**Aldehyde dehydrogenase domain-containing protein (ALDH2) in Felis catus**

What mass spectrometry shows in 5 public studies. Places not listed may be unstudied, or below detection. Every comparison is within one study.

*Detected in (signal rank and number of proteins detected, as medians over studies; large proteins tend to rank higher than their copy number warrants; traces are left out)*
- renal cortex — rank 76 of 2600 (1 study)
- renal medulla — rank 93 of 2400 (1 study)
- brain — rank 86 of 1300 (1 study)
- oocytes — rank 240 of 3200 (1 study)
- heart — rank 260 of 530 (1 study)
- connective tissue — rank 830 of 1800 (1 study)